Phenylalanine (entries 1 to 265 of 1062)

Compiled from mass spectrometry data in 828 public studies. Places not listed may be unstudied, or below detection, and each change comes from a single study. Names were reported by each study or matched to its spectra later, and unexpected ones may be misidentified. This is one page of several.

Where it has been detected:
- blood plasma (Homo sapiens): 82 studies
- blood serum (Homo sapiens): 48 studies
- liver (Mus musculus): 41 studies
- blood serum (Mus musculus): 37 studies
- blood plasma (Mus musculus): 28 studies
- urine (Homo sapiens): 22 studies
- feces (Homo sapiens): 19 studies
- feces (Mus musculus): 19 studies
- heart (Mus musculus): 19 studies
- kidney (Mus musculus): 13 studies
- cultured cells (Escherichia coli): 12 studies
- cecal contents (Mus musculus): 10 studies
- brain (Mus musculus): 10 studies
- infected red blood cells (Plasmodium falciparum with Homo sapiens): 10 studies
- lung (Mus musculus): 9 studies
- skeletal muscle (Mus musculus): 9 studies
- gastrocnemius muscle (Mus musculus): 8 studies
- liver (Rattus norvegicus): 8 studies
- blood plasma (Rattus norvegicus): 8 studies
- feces (microbial community with Homo sapiens): 8 studies
- K562 cells (Homo sapiens): 7 studies
- bone marrow-derived macrophages (Mus musculus): 7 studies
- hippocampus (Mus musculus): 7 studies
- red blood cells (Homo sapiens): 6 studies
- cerebrospinal fluid (Homo sapiens): 6 studies
- MCF-7 cells (Homo sapiens): 6 studies
- cecum (Mus musculus): 6 studies
- cultured cells (Saccharomyces cerevisiae): 6 studies
- MDA-MB-231 cells (Homo sapiens): 5 studies
- blood (Homo sapiens): 5 studies
- liver (Homo sapiens): 5 studies
- CD8 T cells (Mus musculus): 5 studies
- cerebrospinal fluid (Mus musculus): 5 studies
- blood serum (Rattus norvegicus): 5 studies
- skeletal muscle (Bos taurus): 4 studies
- HEK293T cells (Homo sapiens): 4 studies
- breast milk (Homo sapiens): 4 studies
- left ventricle (Homo sapiens): 4 studies
- A549 cells (Homo sapiens): 4 studies
- leaf (Lactuca sativa): 4 studies
- brown adipose tissue (Mus musculus): 4 studies
- urine (Mus musculus): 4 studies
- hippocampus (Rattus norvegicus): 4 studies
- feces (Acinonyx jubatus): 3 studies
- whole body (Drosophila melanogaster): 3 studies
- stool (Homo sapiens): 3 studies
- sputum (Homo sapiens): 3 studies
- skeletal muscle (Homo sapiens): 3 studies
- saliva (Homo sapiens): 3 studies
- U2OS cells (Homo sapiens): 3 studies
- fetal intestine (Mus musculus): 3 studies
- retina (Mus musculus): 3 studies
- quadriceps muscle (Mus musculus): 3 studies
- colon (Mus musculus): 3 studies
- spleen (Mus musculus): 3 studies
- cortex (Mus musculus): 3 studies
- heart (Rattus norvegicus): 3 studies
- cultured cells (Salmonella enterica): 3 studies
- fruit (Solanum lycopersicum): 3 studies
- cultured cells (Streptococcus mutans): 3 studies
- leaf (Zea mays): 3 studies
- feces (microbial community with Mus musculus): 3 studies
- fruit (Ananas comosus): 2 studies
- honey (Apis mellifera): 2 studies
- shoot (Arabidopsis thaliana): 2 studies
- seedling (Arabidopsis thaliana): 2 studies
- leaf (Arabidopsis thaliana): 2 studies
- root (Arabidopsis thaliana): 2 studies
- seed (Arachis hypogaea): 2 studies
- muscle (Bos taurus): 2 studies
- uterine fluid (Bos taurus): 2 studies
- L1 larva (Caenorhabditis elegans): 2 studies
- tea leaf (Camellia sinensis): 2 studies
- blood serum (Canis lupus familiaris): 2 studies
- fruit (Capsicum annuum): 2 studies
- feces (Ceratotherium simum simum): 2 studies
- larva (Danio rerio): 2 studies
- liver (Danio rerio): 2 studies
- head (Drosophila melanogaster): 2 studies
- cultured cells (Fusobacterium nucleatum): 2 studies
- egg white (Gallus gallus): 2 studies
- breast cancer cell lines (Homo sapiens): 2 studies
- kidney cancer cell lines (Homo sapiens): 2 studies
- liver cancer cell lines (Homo sapiens): 2 studies
- prostate cancer cell lines (Homo sapiens): 2 studies
- MDA-MB-468 cells (Homo sapiens): 2 studies
- AML cell lines (Homo sapiens): 2 studies
- vitreous humor (Homo sapiens): 2 studies
- fibroblasts (Homo sapiens): 2 studies
- pluripotent stem cells (Homo sapiens): 2 studies
- induced neurons (Homo sapiens): 2 studies
- PC-3 cells (Homo sapiens): 2 studies
- multiple myeloma cells (Homo sapiens): 2 studies
- platelets (Homo sapiens): 2 studies
- CAR T cells (Homo sapiens): 2 studies
- HT-1080 cells (Homo sapiens): 2 studies
- xenograft tumor (Homo sapiens with Mus musculus): 2 studies
- BT-474 cells (Homo sapiens): 2 studies
- A375 cells (Homo sapiens): 2 studies
- right ventricle (Homo sapiens): 2 studies
- cerebellum (Homo sapiens): 2 studies
- HEK293 cells (Homo sapiens): 2 studies
- SEM cells (Homo sapiens): 2 studies
- embryo (Hordeum vulgare): 2 studies
- cultured cells (Komagataella phaffii): 2 studies
- flower (Lavandula angustifolia): 2 studies
- cecal contents (Mesocricetus auratus): 2 studies
- tumor interstitial fluid (Mus musculus): 2 studies
- fetal brain (Mus musculus): 2 studies
- fetal liver (Mus musculus): 2 studies
- placenta (Mus musculus): 2 studies
- maternal and fetal samples (Mus musculus): 2 studies
- small intestine (Mus musculus): 2 studies
- bone marrow (Mus musculus): 2 studies
- RAW264.7 cells (Mus musculus): 2 studies
- hypothalamus (Mus musculus): 2 studies
- soleus muscle (Mus musculus): 2 studies
- blood (Mus musculus): 2 studies
- small intestine contents (Mus musculus): 2 studies
- cecal contents (Mus musculus with Clostridium sporogenes): 2 studies
- feces (Mus musculus with Clostridium sporogenes): 2 studies
- urine (Mus musculus with Clostridium sporogenes): 2 studies
- heart ventricle (Mus musculus): 2 studies
- CD4+ T cells (Mus musculus): 2 studies
- peritoneal macrophages (Mus musculus): 2 studies
- red blood cells (Mus musculus): 2 studies
- cerebral cortex (Mus musculus): 2 studies
- colon contents (Mus musculus): 2 studies
- frontal cortex (Mus musculus): 2 studies
- leaf (Ocimum basilicum): 2 studies
- leaf (Oryza sativa): 2 studies
- grain (Oryza sativa): 2 studies
- seed (Papaver somniferum): 2 studies
- hypothalamus (Rattus norvegicus): 2 studies
- brain (Rattus norvegicus): 2 studies
- urine (Rattus norvegicus): 2 studies
- right ventricle (Rattus norvegicus): 2 studies
- lung (Rattus norvegicus): 2 studies
- cultured cells (Staphylococcus aureus): 2 studies
- red wine (Vitis vinifera): 2 studies
- wine (Vitis vinifera): 2 studies
- kernel (Zea mays): 2 studies
- vinegar (microbial community): 2 studies
- seawater (microbial community): 2 studies
- cultured cells (Acinetobacter johnsonii): 1 study
- cultured cells (Acinetobacter radioresistens): 1 study
- plant tissue (Aconitum carmichaelii): 1 study
- eggs (Aedes albopictus): 1 study
- mushroom (Agaricus subrufescens): 1 study
- leek (Allium ampeloprasum): 1 study
- dried bulb powder (Allium cepa): 1 study
- edible part (Allium cepa): 1 study
- several tissues (Allium macrostemon): 1 study
- bulb (Allium sativum): 1 study
- edible part (Allium sativum): 1 study
- plant tissue (Amorpha fruticosa): 1 study
- herb (Anethum graveolens): 1 study
- bile (Animalia): 1 study
- whole animal (Aphaenogaster picea): 1 study
- whole body (Apis mellifera): 1 study
- gut (Apis mellifera): 1 study
- brain (Apis mellifera): 1 study
- stalk (Apium graveolens): 1 study
- whole plant (Arabidopsis thaliana): 1 study
- seedling shoots (Arabidopsis thaliana): 1 study
- inflorescence (Arabidopsis thaliana): 1 study
- mixed tissues (Ardisia japonica): 1 study
- plant tissue (Arundina graminifolia): 1 study
- thallus (Asparagopsis armata): 1 study
- thallus (Asparagopsis taxiformis): 1 study
- plant tissue (Astragalus membranaceus): 1 study
- cultured cells (Auxenochlorella protothecoides): 1 study
- gallbladder (Aves): 1 study
- merozoites (Babesia divergens): 1 study
- cultured cells (Bacillus subtilis): 1 study
- cultured cells (Bacteria): 1 study
- cultured cells (Bacteroides fragilis): 1 study
- cultured cells (Bacteroides thetaiotaomicron): 1 study
- plant tissue (Bassia scoparia): 1 study
- cultured cells (Beauveria bassiana): 1 study
- plant tissue (Begonia cucullata): 1 study
- plant tissue (Bergenia purpurascens): 1 study
- stem (Beta vulgaris): 1 study
- edible part (Beta vulgaris): 1 study
- buffalo jerky (Bison bison with Piper nigrum): 1 study
- skeletal muscle (Bison bison): 1 study
- plant tissue (Bletilla striata): 1 study
- plant tissue (Boehmeria nivea): 1 study
- blood serum (Bos indicus): 1 study
- yogurt drink (Bos taurus): 1 study
- chocolate milk (Bos taurus with Theobroma cacao): 1 study
- beef muscle (Bos taurus): 1 study
- ground meat (Bos taurus): 1 study
- yogurt (Bos taurus): 1 study
- adipose tissue (Bos taurus): 1 study
- cheese (Bos taurus): 1 study
- blood serum (Bos taurus): 1 study
- blood plasma (Bos taurus): 1 study
- leaf (Brassica juncea): 1 study
- hypocotyl explant (Brassica napus): 1 study
- root (Brassica napus with Plasmodiophora brassicae): 1 study
- seedling (Brassica napus with Plasmodiophora brassicae): 1 study
- leaf (Brassica nigra): 1 study
- leaf (Brassica oleracea): 1 study
- broccoli (Brassica oleracea): 1 study
- cabbage (Brassica rapa): 1 study
- plant tissue (Broussonetia papyrifera): 1 study
- whole animal (Caenorhabditis elegans): 1 study
- several tissues (Callistemon rigidus): 1 study
- plant tissue (Calystegia hederacea): 1 study
- tea leaf (Camellia sinensis with Jasminum sambac): 1 study
- green tea (Camellia sinensis): 1 study
- oolong tea (Camellia sinensis): 1 study
- white tea (Camellia sinensis): 1 study
- processed tea leaf (Camellia sinensis): 1 study
- plant tissue (Camellia sinensis): 1 study
- cultured cells (Candida albicans): 1 study
- duodenum (Canis lupus familiaris): 1 study
- ileum (Canis lupus familiaris): 1 study
- colon (Canis lupus familiaris): 1 study
- rectum (Canis lupus familiaris): 1 study
- biceps femoris muscle (Canis lupus familiaris): 1 study
- long digital extensor muscle (Canis lupus familiaris): 1 study
- MDCK cells (Canis lupus familiaris): 1 study
- blood plasma (Canis lupus familiaris): 1 study
- multiple tissues (Canna indica): 1 study
- seed (Cannabis sativa): 1 study
- blood plasma (Capra hircus): 1 study
- milk (Capra hircus): 1 study
- dried fruit (Capsicum annuum): 1 study
- leaf (Capsicum annuum): 1 study
- stem (Capsicum annuum): 1 study
- edible part (Capsicum annuum): 1 study
- mixed tissues (Carica papaya): 1 study
- whole larvae (Centroptilum triangulifer): 1 study
- protonema (Ceratodon purpureus): 1 study
- plant tissue (Cercis glabra): 1 study
- hemolymph (Cherax tenuimanus): 1 study
- cultured cells (Chlamydomonas reinhardtii): 1 study
- algal tissue (Chondrus crispus): 1 study
- leaf (Citrus): 1 study
- fruit peel (Citrus limon): 1 study
- fruit flesh (Citrus reticulata): 1 study
- budwood (Citrus sinensis): 1 study
- leaf (Citrus sinensis): 1 study
- fruit juice (Citrus sinensis): 1 study
- fruit peel (Citrus sinensis): 1 study
- fruit peel (Citrus x paradisi): 1 study
- fruit pulp (Citrus x sinensis): 1 study
- plant tissue (Clematis chinensis): 1 study
- fish muscle (Clupea harengus): 1 study
- plant tissue (Coffea arabica): 1 study
- plant tissue (Coptis chinensis): 1 study
- several tissues (Coriandrum sativum): 1 study
- fruit (Cormus domestica): 1 study
- mother bulb (Corydalis yanhusuo): 1 study
- son bulb (Corydalis yanhusuo): 1 study
- mixed tissues (Crataegus pinnatifida): 1 study
- cultured cells (Cryptococcus neoformans): 1 study
- fruit (Cucumis melo): 1 study
- fruit (Cucumis sativus): 1 study
- plant tissue (Cucurbita moschata): 1 study
- plant tissue (Cycas revoluta): 1 study
- root (Cynodon transvaalensis with Belonolaimus longicaudatus): 1 study
- embryo (Danio rerio): 1 study